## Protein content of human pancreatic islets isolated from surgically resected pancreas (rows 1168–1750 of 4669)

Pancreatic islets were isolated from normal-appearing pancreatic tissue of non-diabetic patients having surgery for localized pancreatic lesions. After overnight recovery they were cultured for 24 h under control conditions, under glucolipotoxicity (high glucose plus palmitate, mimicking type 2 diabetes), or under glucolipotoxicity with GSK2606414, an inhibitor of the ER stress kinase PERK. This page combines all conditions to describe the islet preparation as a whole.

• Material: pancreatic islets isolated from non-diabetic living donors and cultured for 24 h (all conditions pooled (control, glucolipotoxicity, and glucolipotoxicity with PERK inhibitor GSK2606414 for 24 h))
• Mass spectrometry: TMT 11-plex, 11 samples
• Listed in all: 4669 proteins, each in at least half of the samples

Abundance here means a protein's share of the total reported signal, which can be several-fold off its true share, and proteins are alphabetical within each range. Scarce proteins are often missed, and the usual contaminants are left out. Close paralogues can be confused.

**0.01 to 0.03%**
• AADAC – Arylacetamide deacetylase
• AAMDC – Mth938 domain-containing protein
• AARS2 – Alanine--tRNA ligase, mitochondrial
• ABCD3 – ATP binding cassette subfamily D member 3
• ABCF3 – ATP-binding cassette sub-family F member 3
• ABHD11 – sn-1-specific diacylglycerol lipase ABHD11
• ABHD12 – Lysophosphatidylserine lipase ABHD12
• ABHD16A – Phosphatidylserine lipase ABHD16A
• ACAD8 – Isobutyryl-CoA dehydrogenase, mitochondrial
• ACADL – Long-chain specific acyl-CoA dehydrogenase, mitochondrial
• ACOT9 – Acyl-coenzyme A thioesterase 9, mitochondrial
• ACOX1 – Peroxisomal acyl-coenzyme A oxidase 1
• ACP1 – Low molecular weight phosphotyrosine protein phosphatase
• ACSL3 – Fatty acid CoA ligase Acsl3
• ACSS2 – Acetyl-coenzyme A synthetase, cytoplasmic
• ACTR1B – Beta-centractin
• ADD1 – Alpha-adducin
• ADH1C – Alcohol dehydrogenase 1C
• ADK – Adenosine kinase
• ADRM1 – Proteasomal ubiquitin receptor ADRM1
• ADSL – Adenylosuccinate lyase
• AGK – Acylglycerol kinase, mitochondrial
• AGO2 – Protein argonaute-2
• AGPAT3 – 1-acyl-sn-glycerol-3-phosphate acyltransferase gamma
• AGR2 – Anterior gradient protein 2 homolog
• AHSA1 – Activator of 90 kDa heat shock protein ATPase homolog 1
• AIMP1 – Aminoacyl tRNA synthase complex-interacting multifunctional protein 1
• AKAP9 – A-kinase anchoring protein 9
• AKR1B1 – Aldo-keto reductase family 1 member B1
• ALDH1A2 – Retinal dehydrogenase 2
• ALYREF – Aly/REF export factor
• AMT – Aminomethyltransferase, mitochondrial
• ANKRD17 – Ankyrin repeat domain-containing protein 17
• ANO6 – Anoctamin-6
• ANP32B – Acidic leucine-rich nuclear phosphoprotein 32 family member B
• ANXA1 – Annexin A1
• AP1M1 – AP-1 complex subunit mu-1
• AP2A1 – AP-2 complex subunit alpha-1
• AP3D1 – AP-3 complex subunit delta
• APOBEC2 – C->U-editing enzyme APOBEC-2
• AQP8 – Aquaporin-8
• AQR – RNA helicase aquarius
• ARFGAP3 – ADP-ribosylation factor GTPase-activating protein 3
• ARHGAP18 – Rho GTPase-activating protein 18
• ARL3 – ADP-ribosylation factor-like protein 3
• ARL6IP5 – PRA1 family protein 3
• ARL8B – ADP-ribosylation factor-like protein 8B
• ARPC3 – Actin-related protein 2/3 complex subunit 3
• ARPC5L – Actin-related protein 2/3 complex subunit 5-like protein
• ASCC3 – Activating signal cointegrator 1 complex subunit 3
• ASL – Argininosuccinate lyase
• ATP5F1D – ATP synthase F(1) complex subunit delta, mitochondrial
• ATP5F1E – ATP synthase F(1) complex subunit epsilon, mitochondrial
• ATP5MG – ATP synthase F(0) complex subunit g, mitochondrial
• ATP6V0A1 – V-type proton ATPase 116 kDa subunit a 1
• ATP6V0D1 – V-type proton ATPase subunit
• ATP6V1D – V-type proton ATPase subunit D
• ATP6V1E1 – V-type proton ATPase subunit E 1
• AUH – Methylglutaconyl-CoA hydratase, mitochondrial
• AZGP1 – Zinc-alpha-2-glycoprotein
• BAIAP2L1 – BAR/IMD domain-containing adapter protein 2-like 1
• BANF1 – Barrier-to-autointegration factor
• BGN – Biglycan
• BLVRB – Flavin reductase (NADPH)
• BPNT1 – 3'(2'),5'-bisphosphate nucleotidase 1
• BTF3 – Transcription factor BTF3
• C8orf82 – Chromosome 8 open reading frame 82
• CA4 – Carbonic anhydrase 4
• CACYBP – Calcyclin-binding protein
• CAD – Multifunctional protein CAD
• CALD1 – Caldesmon 1
• CALU – Calumenin
• CAPG – Macrophage-capping protein
• CAPZA1 – F-actin-capping protein subunit alpha-1
• CASK – Calcium/calmodulin dependent serine protein kinase
• CAV1 – Caveolin-1
• CBX3 – Chromobox protein homolog 3
• CBX5 – Chromobox protein homolog 5
• CCAR1 – Cell division cycle and apoptosis regulator protein 1
• CCDC186 – Coiled-coil domain-containing protein 186
• CCDC90B – Coiled-coil domain-containing protein 90B, mitochondrial
• CCDC93 – Coiled-coil domain-containing protein 93
• CCN1 – CCN family member 1
• CCPG1 – Cell cycle progression protein 1
• CCS – Copper chaperone for superoxide dismutase
• CD2AP – CD2-associated protein
• CD9 – Tetraspanin
• CDC27 – Cell division cycle protein 27 homolog
• CDC37 – Hsp90 co-chaperone Cdc37
• CDC5L – Cell division cycle 5-like protein
• CDK11A – Cyclin-dependent kinase 11A
• CELA2B – Chymotrypsin-like elastase family member 2B
• CEP290 – Centrosomal protein 290
• CES1 – Liver carboxylesterase 1
• CHD4 – DNA helicase
• CKAP5 – Cytoskeleton-associated protein 5
• CLCC1 – Chloride channel CLIC-like protein 1
• CLIC4 – Chloride intracellular channel protein 4
• CLMN – Calmin
• CLPB – Mitochondrial disaggregase
• CLPX – ATP-dependent clpX-like chaperone, mitochondrial
• CMPK1 – UMP-CMP kinase
• CNBP – CCHC-type zinc finger nucleic acid binding protein
• CNN3 – Calponin-3
• COG4 – Conserved oligomeric Golgi complex subunit 4
• COG8 – Conserved oligomeric Golgi complex subunit 8
• COL4A2 – Collagen alpha-2(IV) chain
• COL5A1 – Collagen alpha-1(V) chain
• COL5A2 – Collagen alpha-2(V) chain
• COMT – Catechol O-methyltransferase
• COPS3 – COP9 signalosome complex subunit 3
• COPS6 – COP9 signalosome complex subunit 6
• COPS7A – COP9 signalosome complex subunit 7a
• COPZ1 – Coatomer subunit zeta
• CORO1C – Coronin-1C
• CORO7-PAM16 – Coronin
• CPQ – Carboxypeptidase Q
• CPSF1 – Cleavage and polyadenylation specificity factor subunit 1
• CRIP2 – Cysteine-rich protein 2
• CSRP1 – Cysteine and glycine-rich protein 1
• CSTB – Cystatin-B
• CTSB – Cathepsin B
• CUL2 – Cullin 2
• CUL3 – Cullin-3
• CUL4A – Cullin-4A
• CUL5 – Cullin-5
• CXADR – Coxsackievirus and adenovirus receptor
• CYB5A – Cytochrome b5
• CYCS – Cytochrome c
• DAD1 – Dolichyl-diphosphooligosaccharide--protein glycosyltransferase subunit DAD1
• DAG1 – Dystroglycan 1
• DCTN2 – Dynactin subunit 2
• DCTN3 – Dynactin subunit 3
• DCUN1D1 – DCN1-like protein 1
• DDX18 – ATP-dependent RNA helicase DDX18
• DDX23 – Probable ATP-dependent RNA helicase DDX23
• DDX42 – ATP-dependent RNA helicase DDX42
• DDX6 – Probable ATP-dependent RNA helicase DDX6
• DERA – Deoxyribose-phosphate aldolase
• DGLUCY – D-glutamate cyclase, mitochondrial
• DHCR7 – 7-dehydrocholesterol reductase
• DHRS4 – Dehydrogenase/reductase SDR family member 4
• DHX29 – ATP-dependent RNA helicase DHX29
• DIP2B – Disco-interacting protein 2 homolog B
• DNAJA1 – DnaJ homolog subfamily A member 1
• DNAJA2 – DnaJ homolog subfamily A member 2
• DNAJC11 – DnaJ homolog subfamily C member 11
• DNAJC8 – DnaJ homolog subfamily C member 8
• DOCK1 – Dedicator of cytokinesis 1
• DOCK7 – Dedicator of cytokinesis protein 7
• DPP4 – Dipeptidyl peptidase 4
• DTYMK – Thymidylate kinase
• DYNLL1 – Dynein light chain 1, cytoplasmic
• EARS2 – Nondiscriminating glutamyl-tRNA synthetase EARS2, mitochondrial
• ECHDC1 – Ethylmalonyl-CoA decarboxylase 1
• ECHDC3 – Enoyl-CoA hydratase domain-containing protein 3, mitochondrial
• ECPAS – Ecm29 proteasome adaptor and scaffold
• EDF1 – Endothelial differentiation-related factor 1
• EEF1E1 – Eukaryotic translation elongation factor 1 epsilon-1
• EHD1 – EH domain containing 1
• EHD2 – EH domain-containing protein 2
• EIF2B1 – Translation initiation factor eIF2B subunit alpha
• EIF2B4 – Eukaryotic translation initiation factor 2B subunit delta
• EIF2B5 – eIF-2B GDP-GTP exchange factor subunit epsilon
• EIF3D – Eukaryotic translation initiation factor 3 subunit D
• EIF3G – Eukaryotic translation initiation factor 3 subunit G
• EIF3K – Eukaryotic translation initiation factor 3 subunit K
• EIF4E – Eukaryotic translation initiation factor 4E
• EIF4G3 – Eukaryotic translation initiation factor 4 gamma 3
• EMC2 – ER membrane protein complex subunit 2
• EPB41L1 – Erythrocyte membrane protein band 4.1 like 1
• ERGIC3 – Endoplasmic reticulum-Golgi intermediate compartment protein
• ERLEC1 – Endoplasmic reticulum lectin 1
• ERLIN1 – Erlin-1
• ERMP1 – Endoplasmic reticulum metallopeptidase 1
• ESYT2 – Extended synaptotagmin 2
• ETF1 – Eukaryotic peptide chain release factor subunit 1
• ETHE1 – ETHE1 persulfide dioxygenase
• EWSR1 – RNA-binding protein EWS
• EXOC3 – Exocyst complex component 3
• EXOC4 – Exocyst complex component 4
• EXOC5 – Exocyst complex component 5
• FABP5 – Fatty acid-binding protein 5
• FAHD1 – Oxaloacetate tautomerase FAHD1, mitochondrial
• FAU – Ubiquitin-like FUBI-ribosomal protein eS30 fusion protein
• FDFT1 – Squalene synthase
• FDXR – NADPH:adrenodoxin oxidoreductase, mitochondrial
• FERMT2 – Fermitin family homolog 2
• FILIP1L – Filamin A interacting protein 1 like
• FIS1 – Mitochondrial fission 1 protein
• FKBP9 – Peptidyl-prolyl cis-trans isomerase FKBP9
• FN1 – Fibronectin
• FSCN1 – Fascin
• FUNDC2 – FUN14 domain-containing protein 2
• GALK1 – Galactokinase
• GALK2 – N-acetylgalactosamine kinase
• GALNT1 – Polypeptide N-acetylgalactosaminyltransferase 1
• GALNT3 – Polypeptide N-acetylgalactosaminyltransferase 3
• GAR1 – H/ACA ribonucleoprotein complex subunit 1
• GATD3B – Putative glutamine amidotransferase-like class 1 domain-containing protein 3B, mitochondrial
• GBA1 – Glucosylceramidase
• GBF1 – Golgi brefeldin A resistant guanine nucleotide exchange factor 1
• GCC2 – GRIP and coiled-coil domain-containing protein 2
• GCDH – Glutaryl-CoA dehydrogenase, mitochondrial
• GDI1 – Rab GDP dissociation inhibitor alpha
• GET3 – ATPase GET3
• GFUS – GDP-L-fucose synthase
• GGCT – Gamma-glutamylcyclotransferase
• GHDC – GH3 domain-containing protein
• GIGYF2 – GRB10-interacting GYF protein 2
• GMPPA – Mannose-1-phosphate guanylyltransferase regulatory subunit alpha
• GMPR2 – GMP reductase
• GNA11 – Guanine nucleotide-binding protein subunit alpha-11
• GNL3 – Guanine nucleotide-binding protein-like 3
• GNMT – Glycine N-methyltransferase
• GOLGA2 – Golgin A2
• GOLM2 – Protein GOLM2
• GORASP2 – Golgi reassembly-stacking protein 2
• GPHN – Gephyrin
• GPS1 – G protein pathway suppressor 1
• GRSF1 – G-rich sequence factor 1
• GSTA1 – Glutathione S-transferase A1
• GSTK1 – Glutathione S-transferase kappa 1
• GTF2I – General transcription factor IIi
• GUSB – Beta-glucuronidase
• H0YHG0 – DnaJ homolog subfamily C member 14
• HAGH – Hydroxyacylglutathione hydrolase, mitochondrial
• HBA1 – Hemoglobin subunit alpha
• HDAC1 – Histone deacetylase 1
• HDDC3 – Guanosine-3',5'-bis(diphosphate) 3'-pyrophosphohydrolase MESH1
• HDHD3 – Haloacid dehalogenase-like hydrolase domain-containing protein 3
• HDHD5 – Haloacid dehalogenase-like hydrolase domain-containing 5
• HEBP2 – Heme-binding protein 2
• HID1 – Protein HID1
• HINT2 – Adenosine 5'-monophosphoramidase HINT2
• HMGCS2 – Hydroxymethylglutaryl-CoA synthase, mitochondrial
• HMGN4 – High mobility group nucleosome-binding domain-containing protein 4
• HNRNPA0 – Heterogeneous nuclear ribonucleoprotein A0
• HNRNPAB – Heterogeneous nuclear ribonucleoprotein A/B
• HOGA1 – 4-hydroxy-2-oxoglutarate aldolase, mitochondrial
• HPRT1 – Hypoxanthine-guanine phosphoribosyltransferase
• HSD17B11 – Estradiol 17-beta-dehydrogenase 11
• HSD17B12 – Very-long-chain 3-oxoacyl-CoA reductase
• HSD17B2 – 17-beta-hydroxysteroid dehydrogenase type 2
• HSPA2 – Heat shock-related 70 kDa protein 2
• IDH3B – Isocitrate dehydrogenase
• IDH3G – Isocitrate dehydrogenase [NAD] subunit gamma, mitochondrial
• ILK – Integrin-linked protein kinase
• ILVBL – 2-hydroxyacyl-CoA lyase 2
• IPO4 – Importin-4
• IRF2BPL – Probable E3 ubiquitin-protein ligase IRF2BPL
• IRGQ – Immunity-related GTPase family Q protein
• ISOC1 – Isochorismatase domain-containing protein 1
• ITGA3 – Integrin alpha-3
• ITGB4 – Integrin beta-4
• ITGB5 – Integrin beta-5
• ITPR3 – Inositol 1,4,5-trisphosphate-gated calcium channel ITPR3
• K7N7A8 – Ubiquitin carboxyl-terminal hydrolase MINDY
• KBTBD11 – Kelch repeat and BTB domain-containing protein 11
• KIAA1217 – Sickle tail protein homolog
• KLC2 – Kinesin light chain 2
• KLK1 – Kallikrein-1
• KYAT3 – Kynurenine--oxoglutarate transaminase 3
• LAMC3 – Laminin subunit gamma-3
• LAMP1 – Lysosome-associated membrane glycoprotein 1
• LAMP2 – Lysosome-associated membrane glycoprotein 2
• LBR – Delta(14)-sterol reductase LBR
• LCLAT1 – Lysocardiolipin acyltransferase 1
• LEMD2 – LEM domain-containing protein 2
• LETM1 – Mitochondrial proton/calcium exchanger protein
• LGALS2 – Galectin-2
• LGALS3 – Galectin-3
• LGALS3BP – Galectin-3-binding protein
• LIG3 – DNA ligase 3
• LIMS1 – LIM and senescent cell antigen-like-containing domain protein
• LIN7C – Protein lin-7 homolog C
• LMCD1 – LIM and cysteine-rich domains protein 1
• LRRFIP1 – Leucine-rich repeat flightless-interacting protein 1
• LSM4 – U6 snRNA-associated Sm-like protein LSm4
• LSM6 – U6 snRNA-associated Sm-like protein LSm6
• LSM7 – U6 snRNA-associated Sm-like protein LSm7
• LSS – Lanosterol synthase
• LUZP1 – Leucine zipper protein 1
• LYPLA1 – Acyl-protein thioesterase 1
• MAGI1 – Membrane-associated guanylate kinase, WW and PDZ domain-containing protein 1
• MAN2A1 – Alpha-mannosidase 2
• MAOB – Amine oxidase [flavin-containing] B
• MAP1S – Microtubule-associated protein 1S
• MAP2K1 – Mitogen-activated protein kinase kinase 1
• MAP2K3 – Dual specificity mitogen-activated protein kinase kinase 3
• MAP7 – Ensconsin
• MAPK3 – Mitogen-activated protein kinase 3
• MAPRE1 – Microtubule-associated protein RP/EB family member 1
• MARS2 – Methionine--tRNA ligase, mitochondrial
• MAT1A – S-adenosylmethionine synthase isoform type-1
• MCEE – Methylmalonyl-CoA epimerase, mitochondrial
• MCTS1 – Malignant T-cell-amplified sequence 1
• ME2 – NAD-dependent malic enzyme, mitochondrial
• MECP2 – Methyl-CpG-binding protein 2
• METAP2 – Methionine aminopeptidase 2
• MIA2 – Melanoma inhibitory activity protein 2
• MIPEP – Mitochondrial intermediate peptidase
• MMAB – Corrinoid adenosyltransferase MMAB
• MON2 – Protein MON2 homolog
• MOV10 – RNA helicase
• MPRIP – Myosin phosphatase Rho interacting protein
• MRI1 – Methylthioribose-1-phosphate isomerase
• MROH1 – Maestro heat-like repeat-containing protein family member 1
• MRPL11 – Large ribosomal subunit protein uL11m
• MRPL37 – Mitochondrial ribosomal protein L37
• MRPS2 – Small ribosomal subunit protein uS2m
• MRPS22 – Small ribosomal subunit protein mS22
• MRPS27 – Mitochondrial ribosomal protein S27
• MRPS5 – Small ribosomal subunit protein uS5m
• MTAP – S-methyl-5'-thioadenosine phosphorylase
• MTCH1 – Mitochondrial carrier homolog 1
• MTIF2 – Translation initiation factor IF-2, mitochondrial
• MTOR – Serine/threonine-protein kinase mTOR
• MTREX – Exosome RNA helicase MTR4
• MYEF2 – Myelin expression factor 2
• MYH11 – Myosin-11
• NAT10 – RNA cytidine acetyltransferase
• NAXE – NAD(P)H-hydrate epimerase
• NCK2 – Cytoplasmic protein NCK2
• NDUFA12 – NADH dehydrogenase [ubiquinone] 1 alpha subcomplex subunit 12
• NDUFA13 – NADH dehydrogenase [ubiquinone] 1 alpha subcomplex subunit 13
• NDUFA7 – NADH dehydrogenase [ubiquinone] 1 alpha subcomplex subunit 7
• NDUFAF4 – NADH dehydrogenase [ubiquinone] 1 alpha subcomplex assembly factor 4
• NDUFB4 – NADH dehydrogenase [ubiquinone] 1 beta subcomplex subunit 4
• NDUFV2 – NADH dehydrogenase [ubiquinone] flavoprotein 2, mitochondrial
• NEDD8-MDP1 – NEDD8-MDP1 readthrough
• NENF – Neudesin
• NFKB1 – Nuclear factor kappa B subunit 1
• NFKB2 – Nuclear factor NF-kappa-B p100 subunit
• NHERF1 – Na(+)/H(+) exchange regulatory cofactor NHE-RF1
• NHLRC2 – NHL repeat-containing protein 2
• NIPSNAP3A – Protein NipSnap homolog 3A
• NME3 – Nucleoside diphosphate kinase 3
• NPC2 – NPC intracellular cholesterol transporter 2
• NPLOC4 – Nuclear protein localization protein 4 homolog
• NSDHL – Sterol-4-alpha-carboxylate 3-dehydrogenase, decarboxylating
• NSUN2 – RNA cytosine C(5)-methyltransferase NSUN2
• NUCB1 – Nucleobindin-1
• NUDT12 – NAD-capped RNA hydrolase NUDT12
• NUDT21 – Cleavage and polyadenylation specificity factor subunit 5
• NUP155 – Nuclear pore complex protein Nup155
• NUP210 – Nuclear pore membrane glycoprotein 210
• NUP98 – Nuclear pore complex protein Nup98-Nup96
• OCIAD1 – OCIA domain-containing protein 1
• OPLAH – 5-oxoprolinase
• OS9 – OS9 endoplasmic reticulum lectin
• OXSR1 – Serine/threonine-protein kinase OSR1
• P4HA1 – Prolyl 4-hydroxylase subunit alpha-1
• PACS1 – Phosphofurin acidic cluster sorting protein 1
• PALS2 – Protein PALS2
• PAPSS1 – Bifunctional 3'-phosphoadenosine 5'-phosphosulfate synthase 1
• PARP4 – Protein mono-ADP-ribosyltransferase PARP4
• PCBD1 – Pterin-4-alpha-carbinolamine dehydratase
• PCNA – Proliferating cell nuclear antigen
• PCYT2 – Ethanolamine-phosphate cytidylyltransferase
• PDCD11 – Programmed cell death 11
• PDCD5 – Programmed cell death protein 5
• PDCD6 – Programmed cell death protein 6
• PDHX – Pyruvate dehydrogenase protein X component, mitochondrial
• PDK3 – [Pyruvate dehydrogenase (acetyl-transferring)] kinase isozyme 3, mitochondrial
• PDLIM1 – PDZ and LIM domain protein 1
• PDLIM5 – PDZ and LIM domain protein 5
• PDXDC1 – Pyridoxal dependent decarboxylase domain containing 1
• PEA15 – Astrocytic phosphoprotein PEA-15
• PEPD – Peptidase D
• PES1 – Pescadillo homolog
• PFDN1 – Prefoldin subunit 1
• PFDN2 – Prefoldin subunit 2
• PGAM5 – Serine/threonine-protein phosphatase PGAM5, mitochondrial
• PHF5A – PHD finger-like domain-containing protein 5A
• PICALM – Phosphatidylinositol-binding clathrin assembly protein
• PITHD1 – PITH domain-containing protein 1
• PITPNA – Phosphatidylinositol transfer protein alpha isoform
• PITPNB – Phosphatidylinositol transfer protein beta isoform
• PLAA – Phospholipase A-2-activating protein
• PLEKHA7 – Pleckstrin homology domain containing A7
• PLS1 – Plastin-1
• PLTP – Phospholipid transfer protein
• PLXNB2 – Plexin-B2
• PML – Protein PML
• PMPCA – Mitochondrial-processing peptidase subunit alpha
• PMPCB – Peptidase (Mitochondrial processing) beta, isoform CRA_c
• POF1B – Protein POF1B
• POLR2A – DNA-directed RNA polymerase subunit
• POLR2E – DNA-directed RNA polymerases I, II, and III subunit RPABC1
• POTEF – POTE ankyrin domain family member F
• PPM1B – Protein phosphatase 1B
• PPM1G – Protein phosphatase 1G
• PPOX – Protoporphyrinogen oxidase
• PPP1CB – Serine/threonine-protein phosphatase PP1-beta catalytic subunit
• PPP5C – Serine/threonine-protein phosphatase 5
• PPT1 – Palmitoyl-protein thioesterase 1
• PREB – Guanine nucleotide-exchange factor SEC12
• PRKAR1A – cAMP-dependent protein kinase type I-alpha regulatory subunit
• PRKAR2B – cAMP-dependent protein kinase type II-beta regulatory subunit
• PRKCA – Protein kinase C alpha type
• PRKCD – Protein kinase C delta type
• PRKRA – Interferon-inducible double-stranded RNA-dependent protein kinase activator A
• PRMT1 – Protein arginine N-methyltransferase 1
• PRPS1 – Ribose-phosphate pyrophosphokinase
• PRPSAP2 – Phosphoribosyl pyrophosphate synthase-associated protein 2
• PRXL2A – Peroxiredoxin-like 2A
• PSIP1 – PC4 and SFRS1-interacting protein
• PSMB2 – Proteasome subunit beta type-2
• PSMB4 – Proteasome subunit beta type-4
• PSMB8 – Proteasome subunit beta type-8
• PTER – N-acetyltaurine hydrolase
• PTGES2 – Prostaglandin E synthase 2
• PTK2 – non-specific protein-tyrosine kinase
• PTMA – Prothymosin alpha
• PTPA – Serine/threonine-protein phosphatase 2A activator
• PXN – Paxillin
• QNG1 – Queuosine 5'-phosphate N-glycosylase/hydrolase
• RAB1B – Ras-related protein Rab-1B
• RAB25 – Ras-related protein Rab-25
• RAB3GAP2 – RAB3 GTPase activating non-catalytic protein subunit 2
• RAB5A – Ras-related protein Rab-5A
• RAB6A – Ras-related protein Rab-6A
• RAB8A – Ras-related protein Rab-8A
• RAI14 – Ankycorbin
• RALA – Ras-related protein Ral-A
• RANGAP1 – Ran GTPase-activating protein 1
• RBBP7 – Histone-binding protein RBBP7
• RBM25 – RNA-binding protein 25
• RBM26 – RNA-binding protein 26
• RBM39 – RNA-binding protein 39
• RCN1 – Reticulocalbin-1
• RDH11 – Retinol dehydrogenase 11
• RECQL – ATP-dependent DNA helicase Q1
• RELA – Transcription factor p65
• RER1 – Protein RER1
• RFT1 – Man(5)GlcNAc(2)-PP-dolichol translocation protein RFT1
• RNF40 – E3 ubiquitin-protein ligase BRE1B
• ROCK1 – Rho-associated protein kinase 1
• RPA1 – Replication protein A 70 kDa DNA-binding subunit
• RPF2 – Ribosome production factor 2 homolog
• RPL3L – Ribosomal protein uL3-like
• RPS10 – Small ribosomal subunit protein eS10
• RRP12 – RRP12-like protein
• RRS1 – Ribosome biogenesis regulatory protein homolog
• RSU1 – Ras suppressor protein 1
• RUFY1 – RUN and FYVE domain-containing protein 1
• RUSF1 – RUS family member 1
• RUVBL1 – RuvB-like 1
• S100A10 – Protein S100-A10
• S100A13 – Protein S100-A13
• SAFB – Scaffold attachment factor B1
• SAMM50 – Sorting and assembly machinery component 50 homolog
• SAR1A – Small COPII coat GTPase SAR1A
• SART3 – Spliceosome associated factor 3, U4/U6 recycling protein
• SCAMP4 – Secretory carrier-associated membrane protein 4
• SCCPDH – Saccharopine dehydrogenase-like oxidoreductase
• SCLY – Selenocysteine lyase
• SCO1 – Protein SCO1 homolog, mitochondrial
• SCRN1 – Secernin-1
• SEC13 – Protein SEC13 homolog
• SEC16A – Protein transport protein Sec16A
• SEC24A – Protein transport protein Sec24A
• SEC24B – Protein transport protein Sec24B
• SEPTIN8 – Septin-8
• SF3A1 – Splicing factor 3A subunit 1
• SFXN1 – Sideroflexin-1
• SGSM3 – Small G protein signaling modulator 3
• SH3BGRL – Adapter SH3BGRL
• SH3BGRL3 – SH3 domain-binding glutamic acid-rich-like protein 3
• SH3BP4 – SH3 domain-binding protein 4
• SH3GLB1 – Endophilin-B1
• SIDT2 – SID1 transmembrane family member 2
• SLC25A10 – Mitochondrial dicarboxylate carrier
• SLC33A1 – Acetyl-coenzyme A transporter 1
• SLC39A7 – Zinc transporter SLC39A7
• SLC44A2 – Choline transporter-like protein 2
• SLFN5 – Schlafen family member 5
• SLIRP – SRA stem-loop-interacting RNA-binding protein, mitochondrial
• SMARCC2 – SWI/SNF related, matrix associated, actin dependent regulator of chromatin subfamily c member 2
• SMARCE1 – SWI/SNF-related matrix-associated actin-dependent regulator of chromatin subfamily E member 1
• SMPDL3B – Acid sphingomyelinase-like phosphodiesterase 3b
• SMS – Spermine synthase
• SNRPB – Small nuclear ribonucleoprotein-associated proteins B and B'
• SNRPGP15 – Putative small nuclear ribonucleoprotein G-like protein 15
• SNTB2 – Beta-2-syntrophin
• SNX2 – Sorting nexin-2
• SNX27 – Sorting nexin-27
• SPAG9 – C-Jun-amino-terminal kinase-interacting protein 4
• SPINK1 – Serine protease inhibitor Kazal-type 1
• SPINT1 – Kunitz-type protease inhibitor 1
• SPTLC1 – Serine palmitoyltransferase long chain base subunit 1
• SRP14 – Signal recognition particle 14 kDa protein
• SRP9 – Signal recognition particle 9 kDa protein
• SRPK1 – SRSF protein kinase 1
• SRSF10 – Serine/arginine-rich splicing factor 10
• SRSF4 – Serine/arginine-rich splicing factor 4
• SSRP1 – FACT complex subunit SSRP1
• STAG1 – Cohesin subunit SA-1
• STIM1 – STIM1L
• STRAP – Serine-threonine kinase receptor-associated protein
• STX5 – Syntaxin-5
• SUMF2 – Sulfatase modifying factor 2
• SUPT5H – Transcription elongation factor SPT5
• SYNE1 – Nesprin-1
• SYNGR2 – Synaptogyrin-2
• SYNJ2BP – Synaptojanin-2-binding protein
• SYPL1 – Synaptophysin-like protein 1
• SYTL1 – Synaptotagmin-like protein 1
• SYVN1 – E3 ubiquitin-protein ligase synoviolin
• TBCB – Tubulin folding cofactor B
• TBCD – Tubulin-specific chaperone D
• TCEA1 – Transcription elongation factor
• TCERG1 – Transcription elongation regulator 1
• TGFBI – Transforming growth factor-beta-induced protein ig-h3
• TGOLN2 – Trans-golgi network protein 2
• THOC2 – THO complex subunit 2
• THOP1 – Thimet oligopeptidase
• THUMPD1 – THUMP domain-containing protein 1
• TIA1 – Cytotoxic granule associated RNA binding protein TIA1
• TIMM10 – Mitochondrial import inner membrane translocase subunit Tim10
• TLR3 – Toll-like receptor 3
• TM9SF2 – Transmembrane 9 superfamily member 2
• TMA7 – Translation machinery-associated protein 7
• TMED5 – Transmembrane emp24 domain-containing protein 5
• TMEM205 – Transmembrane protein 205
• TMEM33 – Transmembrane protein 33
• TMLHE – Trimethyllysine dioxygenase, mitochondrial
• TMX1 – Thioredoxin-related transmembrane protein 1
• TNFAIP2 – Tumor necrosis factor alpha-induced protein 2
• TOMM34 – Mitochondrial import receptor subunit TOM34
• TPPP3 – Tubulin polymerization-promoting protein family member 3
• TPST2 – Protein-tyrosine sulfotransferase 2
• TPT1 – Tumor protein, translationally-controlled 1
• TRA2B – Transformer-2 protein homolog beta
• TRAM1 – Translocating chain-associated membrane protein 1
• TRIM25 – E3 ubiquitin/ISG15 ligase TRIM25
• TRNT1 – tRNA nucleotidyl transferase 1
• TSNAX – Translin-associated protein X
• TSTD1 – Thiosulfate:glutathione sulfurtransferase
• TTC38 – Tetratricopeptide repeat protein 38
• TUBB – Tubulin beta chain
• TWF1 – Twinfilin-1
• TWF2 – Twinfilin-2
• TXLNA – Alpha-taxilin
• TXNDC12 – Thioredoxin domain-containing protein 12
• TXNRD2 – Thioredoxin reductase 2, mitochondrial
• TYMP – Thymidine phosphorylase
• U2AF1 – Splicing factor U2AF 35 kDa subunit
• UACA – Uveal autoantigen with coiled-coil domains and ankyrin repeats
• UBA2 – SUMO-activating enzyme subunit 2
• UBA3 – NEDD8-activating enzyme E1 catalytic subunit
• UBA5 – Ubiquitin-like modifier-activating enzyme 5
• UBA6 – Ubiquitin-like modifier-activating enzyme 6
• UBE2L3 – Ubiquitin-conjugating enzyme E2 L3
• UBE2O – (E3-independent) E2 ubiquitin-conjugating enzyme
• UBTF – Nucleolar transcription factor 1
• UBXN4 – UBX domain-containing protein 4
• UCHL5 – Ubiquitin carboxyl-terminal hydrolase
• UFM1 – Ubiquitin-fold modifier 1
• UFSP2 – Ufm1-specific protease 2
• UQCRH – Cytochrome b-c1 complex subunit 6, mitochondrial
• USP10 – Ubiquitin carboxyl-terminal hydrolase 10
• USP14 – Ubiquitin carboxyl-terminal hydrolase 14
• VASP – Vasodilator-stimulated phosphoprotein
• VCPIP1 – Deubiquitinating protein VCPIP1
• VKORC1 – Vitamin K epoxide reductase complex subunit 1
• VPS13C – Intermembrane lipid transfer protein VPS13C
• VPS25 – Vacuolar protein-sorting-associated protein 25
• VPS26A – Vacuolar protein sorting-associated protein 26A
• VPS4A – Vacuolar protein sorting-associated protein 4A
• WASL – Actin nucleation-promoting factor WASL
• WDR11 – WD repeat-containing protein 11
• WDR82 – WD repeat-containing protein 82
• WNK1 – Serine/threonine-protein kinase WNK1
• XAB2 – Pre-mRNA-splicing factor SYF1
• XPO7 – Exportin 7
• XRN2 – 5'-3' exoribonuclease 2
• YARS2 – Tyrosine--tRNA ligase, mitochondrial
• YKT6 – Synaptobrevin homolog YKT6
• YWHAB – 14-3-3 protein beta/alpha
• ZFR – Zinc finger RNA-binding protein
• ZNF622 – Cytoplasmic 60S subunit biogenesis factor ZNF622